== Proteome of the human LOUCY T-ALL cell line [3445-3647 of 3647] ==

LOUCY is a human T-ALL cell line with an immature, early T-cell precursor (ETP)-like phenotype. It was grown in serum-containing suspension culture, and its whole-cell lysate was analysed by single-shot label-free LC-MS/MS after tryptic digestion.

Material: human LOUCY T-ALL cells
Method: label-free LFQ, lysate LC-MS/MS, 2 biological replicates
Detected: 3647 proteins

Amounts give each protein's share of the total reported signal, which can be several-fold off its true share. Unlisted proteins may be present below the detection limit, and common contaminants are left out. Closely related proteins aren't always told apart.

3445. RAB23 – Ras-related protein Rab-23	3.1 ppm
3446. LRRC8D – Volume-regulated anion channel subunit LRRC8D	3.1 ppm
3447. CHTF18 – Chromosome transmission fidelity protein 18 homolog	3.1 ppm
3448. ZC3H7B – Zinc finger CCCH domain-containing protein 7B	3.1 ppm
3449. CAMSAP1 – Calmodulin-regulated spectrin-associated protein 1	3.1 ppm
3450. PMS2/PMS2P3/PMS2P11/… – Mismatch repair endonuclease PMS2	3.1 ppm
3451. SUN1 – SUN domain-containing protein 1	3.1 ppm
3452. N4BP1 – NEDD4-binding protein 1	3 ppm
3453. AHCYL2 – Adenosylhomocysteinase 3	3 ppm
3454. VEZF1 – Vascular endothelial zinc finger 1	3 ppm
3455. PNO1 – RNA-binding protein PNO1	3 ppm
3456. CYBC1 – Cytochrome b-245 chaperone 1	3 ppm
3457. NDRG2 – Protein NDRG2	3 ppm
3458. CYB5R4 – Cytochrome b5 reductase 4	3 ppm
3459. EIF4E2 – Eukaryotic translation initiation factor 4E type 2	3 ppm
3460. SLC4A7 – Sodium bicarbonate cotransporter 3	3 ppm
3461. CHMP7 – Charged multivesicular body protein 7	2.9 ppm
3462. KIDINS220 – Kinase D-interacting substrate of 220 kDa	2.9 ppm
3463. TRIAP1 – TP53-regulated inhibitor of apoptosis 1	2.9 ppm
3464. MRPL24 – Large ribosomal subunit protein uL24m	2.9 ppm
3465. GFI1B/GFI1 – Zinc finger protein Gfi-1b	2.9 ppm
3466. CCDC134 – Coiled-coil domain-containing protein 134	2.9 ppm
3467. NSL1 – Kinetochore-associated protein NSL1 homolog	2.9 ppm
3468. MED4 – Mediator of RNA polymerase II transcription subunit 4	2.9 ppm
3469. MLF2 – Myeloid leukemia factor 2	2.9 ppm
3470. ZFAND5 – AN1-type zinc finger protein 5	2.9 ppm
3471. REPIN1 – DNA-binding protein REPIN1	2.9 ppm
3472. USP4 – Ubiquitin carboxyl-terminal hydrolase 4	2.8 ppm
3473. TWF1 – Twinfilin-1	2.8 ppm
3474. FASTKD5 – FAST kinase domain-containing protein 5, mitochondrial	2.8 ppm
3475. APLP2 – Amyloid beta precursor like protein 2	2.8 ppm
3476. MAP4K1 – Mitogen-activated protein kinase kinase kinase kinase 1	2.8 ppm
3477. ITK – Tyrosine-protein kinase ITK/TSK	2.7 ppm
3478. INTS5 – Integrator complex subunit 5	2.7 ppm
3479. NR2C2 – Nuclear receptor subfamily 2 group C member 2	2.7 ppm
3480. C1orf198 – Uncharacterized protein C1orf198	2.7 ppm
3481. MARK2 – Serine/threonine-protein kinase MARK2	2.7 ppm
3482. CD28 – T-cell-specific surface glycoprotein CD28	2.7 ppm
3483. AFG2B – ATPase family gene 2 protein homolog B	2.7 ppm
3484. ZBTB33 – Transcriptional regulator Kaiso	2.6 ppm
3485. LCLAT1 – Lysocardiolipin acyltransferase 1	2.6 ppm
3486. BRD7 – Bromodomain-containing protein 7	2.6 ppm
3487. TOPBP1 – DNA topoisomerase 2-binding protein 1	2.6 ppm
3488. HAUS3 – HAUS augmin-like complex subunit 3	2.6 ppm
3489. SORL1 – Sortilin-related receptor	2.6 ppm
3490. UBL7 – Ubiquitin-like protein 7	2.6 ppm
3491. GIPC1/GIPC3 – PDZ domain-containing protein GIPC1	2.6 ppm
3492. EMC4 – ER membrane protein complex subunit 4	2.6 ppm
3493. LRCH1 – Leucine-rich repeat and calponin homology domain-containing protein 1	2.6 ppm
3494. ORC6 – Origin recognition complex subunit 6	2.6 ppm
3495. MSTO1 – Protein misato homolog 1	2.6 ppm
3496. INTS10 – Integrator complex subunit 10	2.6 ppm
3497. ATP11C – Phospholipid-transporting ATPase IG	2.6 ppm
3498. VTI1A – Vesicle transport through interaction with t-SNAREs homolog 1A	2.6 ppm
3499. PLCB3 – 1-phosphatidylinositol 4,5-bisphosphate phosphodiesterase beta-3	2.6 ppm
3500. CENPC – Centromere protein C	2.5 ppm
3501. NF1 – Neurofibromin	2.5 ppm
3502. MAP3K7 – Mitogen-activated protein kinase kinase kinase 7	2.5 ppm
3503. OSBPL2 – Oxysterol-binding protein-related protein 2	2.5 ppm
3504. SETMAR – Histone-lysine N-methyltransferase SETMAR	2.5 ppm
3505. USF1 – Upstream stimulatory factor 1	2.4 ppm
3506. SINHCAF – SIN3-HDAC complex-associated factor	2.4 ppm
3507. TRPV2 – Transient receptor potential cation channel subfamily V member 2	2.4 ppm
3508. SLBP – Histone RNA hairpin-binding protein	2.4 ppm
3509. STBD1 – Starch-binding domain-containing protein 1	2.4 ppm
3510. ACSL5 – Long-chain-fatty-acid--CoA ligase 5	2.4 ppm
3511. NCOA2 – Nuclear receptor coactivator 2	2.4 ppm
3512. BCL7B – B-cell CLL/lymphoma 7 protein family member B	2.3 ppm
3513. CHD2 – Chromodomain-helicase-DNA-binding protein 2	2.3 ppm
3514. NDUFB7 – NADH dehydrogenase [ubiquinone] 1 beta subcomplex subunit 7	2.3 ppm
3515. TUT4 – Terminal uridylyltransferase 4	2.3 ppm
3516. GTF2H2C/GTF2H2 – General transcription factor IIH subunit 2-like protein	2.3 ppm
3517. CLASRP – CLK4-associating serine/arginine rich protein	2.3 ppm
3518. GAN – Gigaxonin	2.3 ppm
3519. NFXL1 – NF-X1-type zinc finger protein NFXL1	2.2 ppm
3520. SELENOI – Ethanolaminephosphotransferase 1	2.2 ppm
3521. MTSS2 – Protein MTSS 2	2.2 ppm
3522. WDR62 – WD repeat-containing protein 62	2.2 ppm
3523. RBM4B – RNA-binding protein 4B	2.2 ppm
3524. DHRS1 – Dehydrogenase/reductase SDR family member 1	2.2 ppm
3525. TAPT1 – Transmembrane anterior posterior transformation protein 1 homolog	2.2 ppm
3526. ATG5 – Autophagy protein 5	2.2 ppm
3527. DNM1 – Dynamin-1	2.1 ppm
3528. PLEKHO1 – Pleckstrin homology domain-containing family O member 1	2.1 ppm
3529. TTF1 – Transcription termination factor 1	2.1 ppm
3530. ZNF24 – Zinc finger protein 24	2.1 ppm
3531. ZNF451 – E3 SUMO-protein ligase ZNF451	2.1 ppm
3532. PELI2/PELI3 – E3 ubiquitin-protein ligase pellino homolog 2	2.1 ppm
3533. ASPSCR1 – Tether containing UBX domain for GLUT4	2.1 ppm
3534. SCAF1 – Splicing factor, arginine/serine-rich 19	2.1 ppm
3535. PTPRA – Receptor-type tyrosine-protein phosphatase alpha	2.1 ppm
3536. PSTPIP2 – Proline-serine-threonine phosphatase-interacting protein 2	2.1 ppm
3537. ACP2 – Lysosomal acid phosphatase	2.1 ppm
3538. COG2 – Conserved oligomeric Golgi complex subunit 2	2 ppm
3539. XXYLT1 – Xyloside xylosyltransferase 1	2 ppm
3540. NFX1 – Transcriptional repressor NF-X1	2 ppm
3541. LMF2 – Lipase maturation factor 2	2 ppm
3542. WIZ – Protein Wiz	2 ppm
3543. WASH3P/WASH2P/WASHC1/… – Putative WAS protein family homolog 3	2 ppm
3544. ZFAND3 – AN1-type zinc finger protein 3	2 ppm
3545. SETDB1 – Histone-lysine N-methyltransferase SETDB1	2 ppm
3546. SPINDOC – Spindlin interactor and repressor of chromatin-binding protein	2 ppm
3547. PINX1/SOX7 – PIN2/TERF1-interacting telomerase inhibitor 1	2 ppm
3548. PPOX – Protoporphyrinogen oxidase	2 ppm
3549. SARAF – Store-operated calcium entry-associated regulatory factor	2 ppm
3550. F2R – Proteinase-activated receptor 1	2 ppm
3551. CCDC88B – Coiled-coil domain-containing protein 88B	2 ppm
3552. KIF1B – Kinesin-like protein KIF1B	1.9 ppm
3553. WDR91 – WD repeat-containing protein 91	1.9 ppm
3554. KDM5B – Lysine-specific demethylase 5B	1.9 ppm
3555. TIPIN – TIMELESS-interacting protein	1.9 ppm
3556. CAAP1 – Caspase activity and apoptosis inhibitor 1	1.9 ppm
3557. UBE2J1 – Ubiquitin-conjugating enzyme E2 J1	1.8 ppm
3558. TTI2 – TELO2-interacting protein 2	1.8 ppm
3559. BBX – HMG box transcription factor BBX	1.8 ppm
3560. TBC1D9B – TBC1 domain family member 9B	1.8 ppm
3561. ARMH3 – Armadillo-like helical domain-containing protein 3	1.8 ppm
3562. KIF13B – Kinesin-like protein KIF13B	1.8 ppm
3563. EMC3 – ER membrane protein complex subunit 3	1.7 ppm
3564. SLC25A29 – Mitochondrial basic amino acids transporter	1.7 ppm
3565. TAX1BP1 – Tax1-binding protein 1	1.7 ppm
3566. PHC3 – Polyhomeotic-like protein 3	1.6 ppm
3567. TTC5 – Tetratricopeptide repeat protein 5	1.6 ppm
3568. SMG8 – Nonsense-mediated mRNA decay factor SMG8	1.6 ppm
3569. RAB27B – Ras-related protein Rab-27B	1.6 ppm
3570. DOCK11 – Dedicator of cytokinesis protein 11	1.6 ppm
3571. RCC1L – RCC1-like G exchanging factor-like protein	1.6 ppm
3572. CHN2 – Beta-chimaerin	1.6 ppm
3573. HLCS – Biotin--protein ligase	1.6 ppm
3574. CYHR1 – Cysteine and histidine-rich protein 1	1.6 ppm
3575. VIRMA – Protein virilizer homolog	1.6 ppm
3576. ODF2 – Outer dense fiber protein 2	1.6 ppm
3577. JARID2 – Protein Jumonji	1.6 ppm
3578. GMIP – GEM-interacting protein	1.6 ppm
3579. STX18 – Syntaxin-18	1.6 ppm
3580. TUBGCP6 – Gamma-tubulin complex component 6	1.5 ppm
3581. PI4KB – Phosphatidylinositol 4-kinase beta	1.5 ppm
3582. MGA – MAX gene-associated protein	1.5 ppm
3583. AKAP17A – A-kinase anchor protein 17A	1.5 ppm
3584. CKAP2L – Cytoskeleton-associated protein 2-like	1.5 ppm
3585. CST7 – Cystatin-F	1.5 ppm
3586. ATG13 – Autophagy-related protein 13	1.5 ppm
3587. FAM117A – Protein FAM117A	1.4 ppm
3588. HEXIM2 – Protein HEXIM2	1.4 ppm
3589. ZEB1 – Zinc finger E-box-binding homeobox 1	1.4 ppm
3590. SETD2 – Histone-lysine N-methyltransferase SETD2	1.4 ppm
3591. GSKIP – GSK3B-interacting protein	1.4 ppm
3592. THAP12 – 52 kDa repressor of the inhibitor of the protein kinase	1.4 ppm
3593. ICMT – Protein-S-isoprenylcysteine O-methyltransferase	1.3 ppm
3594. KCTD10/TNFAIP1/KCTD13 – BTB/POZ domain-containing adapter for CUL3-mediated RhoA degradation protein 3	1.3 ppm
3595. PIMREG – Protein PIMREG	1.3 ppm
3596. PIK3CB – Phosphatidylinositol 4,5-bisphosphate 3-kinase catalytic subunit beta isoform	1.3 ppm
3597. JUP – Junction plakoglobin	1.3 ppm
3598. OBI1 – ORC ubiquitin ligase 1	1.3 ppm
3599. CDK4 – Cyclin-dependent kinase 4	1.3 ppm
3600. USP34 – Ubiquitin carboxyl-terminal hydrolase 34	1.3 ppm
3601. SGPP1 – Sphingosine-1-phosphate phosphatase 1	1.3 ppm
3602. CCDC102A – Coiled-coil domain-containing protein 102A	1.3 ppm
3603. FAM118B – Protein FAM118B	1.2 ppm
3604. SP3 – Transcription factor Sp3	1.2 ppm
3605. QSER1 – Glutamine and serine-rich protein 1	1.2 ppm
3606. MRPS18A – Large ribosomal subunit protein mL66	1.2 ppm
3607. PPP3CC – Serine/threonine-protein phosphatase 2B catalytic subunit gamma isoform	1.2 ppm
3608. TENT4B – Terminal nucleotidyltransferase 4B	1.2 ppm
3609. ZNRF2 – E3 ubiquitin-protein ligase ZNRF2	1.2 ppm
3610. RRAS2 – Ras-related protein R-Ras2	1.1 ppm
3611. INPP4B – Inositol polyphosphate 4-phosphatase type II	1.1 ppm
3612. UBXN6 – UBX domain-containing protein 6	1.1 ppm
3613. CHD7 – Chromodomain-helicase-DNA-binding protein 7	1 ppm
3614. RALGAPA2 – Ral GTPase-activating protein subunit alpha-2	1 ppm
3615. CRIPT – Cysteine-rich PDZ-binding protein	1 ppm
3616. ASH1L – Histone-lysine N-methyltransferase ASH1L	0.98 ppm
3617. ZDHHC20 – Palmitoyltransferase ZDHHC20	0.97 ppm
3618. RAB3IP – Rab-3A-interacting protein	0.97 ppm
3619. CREBBP – CREB-binding protein	0.96 ppm
3620. MRTFA – Myocardin-related transcription factor A	0.92 ppm
3621. HYCC1 – Hyccin	0.9 ppm
3622. ZNF687 – Zinc finger protein 687	0.89 ppm
3623. PIAS4 – E3 SUMO-protein ligase PIAS4	0.88 ppm
3624. SMPDL3B – Acid sphingomyelinase-like phosphodiesterase 3b	0.86 ppm
3625. TRAPPC6B – Trafficking protein particle complex subunit 6B	0.86 ppm
3626. CENPN – Centromere protein N	0.86 ppm
3627. TRERF1 – Transcriptional-regulating factor 1	0.8 ppm
3628. NKIRAS2 – NF-kappa-B inhibitor-interacting Ras-like protein 2	0.79 ppm
3629. MT-ND4 – NADH-ubiquinone oxidoreductase chain 4	0.75 ppm
3630. METTL17 – Ribosome assembly protein METTL17, mitochondrial	0.75 ppm
3631. FCHSD1 – F-BAR and double SH3 domains protein 1	0.73 ppm
3632. TTYH3 – Protein tweety homolog 3	0.71 ppm
3633. EHBP1 – EH domain-binding protein 1	0.64 ppm
3634. UBAC1 – Ubiquitin-associated domain-containing protein 1	0.63 ppm
3635. MTMR12 – Myotubularin-related protein 12	0.61 ppm
3636. MADD – MAP kinase-activating death domain protein	0.6 ppm
3637. IL18R1 – Interleukin-18 receptor 1	0.57 ppm
3638. COQ8B – Atypical kinase COQ8B, mitochondrial	0.51 ppm
3639. MICAL3 – [F-actin]-monooxygenase MICAL3	0.48 ppm
3640. OSBPL1A – Oxysterol-binding protein-related protein 1	0.39 ppm
3641. AUP1 – Lipid droplet-regulating VLDL assembly factor AUP1	0.38 ppm
3642. CACNA1A – Voltage-dependent P/Q-type calcium channel subunit alpha-1A	0.38 ppm
3643. MAP3K1 – Mitogen-activated protein kinase kinase kinase 1	0.37 ppm
3644. EOGT – EGF domain-specific O-linked N-acetylglucosamine transferase	0.36 ppm
3645. MCC – Colorectal mutant cancer protein	0.34 ppm
3646. VPS41 – Vacuolar protein sorting-associated protein 41 homolog	0.23 ppm
3647. MAD2L1BP – MAD2L1-binding protein	0.22 ppm